Caenorhabditis elegans rpl-36 – Large ribosomal subunit protein eL36

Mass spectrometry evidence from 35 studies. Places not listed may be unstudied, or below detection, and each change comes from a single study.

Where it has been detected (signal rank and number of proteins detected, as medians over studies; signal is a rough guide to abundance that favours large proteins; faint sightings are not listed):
  adult worm: rank 37 of 2100 (1 study)
  gonad: rank 53 of 2500 (1 study)
  L4 larva: rank 72 of 3800 (2 studies, 24 to 120)
  gravid adult: rank 72 of 3400 (1 study)
  whole body: rank 96 of 4900 (10 studies, middle half 28 to 200)
  whole organism: rank 110 of 4100 (6 studies, 17 to 180)
  larva: rank 95 of 3300 (1 study)
  intestine: rank 84 of 2100 (1 study)
  young adult: rank 130 of 3000 (4 studies, 57 to 750)
  embryo: rank 100 of 1900 (1 study)
  whole worm: rank 93 of 1400 (1 study)
  whole animal: rank 210 of 4700 (4 studies, 90 to 640)
  germline: rank 90 of 720 (1 study)
  dauer larva: rank 320 of 3100 (1 study)

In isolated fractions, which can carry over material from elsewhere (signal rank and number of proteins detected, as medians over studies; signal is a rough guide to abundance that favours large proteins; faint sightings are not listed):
  L4 larva, mitochondria: rank 10 of 5900 (1 study)
  larva, soluble fraction: rank 28 of 790 (1 study)
  whole animal, polysomes: rank 56 of 2900 (1 study)
  whole animal, insoluble fraction: rank 180 of 3900 (1 study)
  whole-animal lysate, insoluble fraction: rank 170 of 2700 (1 study)
  whole-animal lysate, soluble fraction: rank 240 of 4000 (1 study)

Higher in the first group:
  L3 larvae (exiting dauer) vs dauer larvae [whole daf-2(e1370) mutant Caenorhabditis elegans larvae]: 3.4× (n=3)
  added Hsp16.2 vs no added chaperone [insoluble fraction of lysate from non-synchronized hsp-17 deletion Caenorhabditis elegans heated at 37 °C]: 3× (n=4)

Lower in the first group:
  adult day 10 vs adult day 1 [single whole adult Caenorhabditis elegans worms]: 3.9× (n=10)
  adult day 5 vs adult day 1 [single whole adult Caenorhabditis elegans worms]: 4.2× (n=11)
  day 6 vs day 0, wild type [insoluble protein aggregates from Caenorhabditis elegans]: 2.1× (n=3)
  added Sip1 vs no added chaperone [insoluble fraction of lysate from non-synchronized hsp-17 deletion Caenorhabditis elegans heated at 37 °C]: 2× (n=4)
  day 5 vs day 1 of adulthood, wild type [whole adult C. elegans worms]: 1.8× (n=4)
  day 15 vs day 1 of adulthood, wild type [whole adult C. elegans worms]: 2.9× (n=4)
  tif-1A RNAi vs control RNAi at adult day 12 [whole adult Caenorhabditis elegans worms fed E. coli HT115]: 1.9× (n=5)
  adult day 12 vs adult day 2, both control RNAi [whole adult Caenorhabditis elegans worms fed E. coli HT115]: 1.9× (n=5)
  200 µg/mL silica nanoparticles vs water mock control [whole 4-day-old adult Caenorhabditis elegans EG1285 unc-47p::GFP GABAergic reporter worms]: 1.6× (n=6)
  metformin (100 mM) vs untreated, in wild-type worms [whole wild-type Caenorhabditis elegans worms grown on E. coli]: 1.5× (n=3)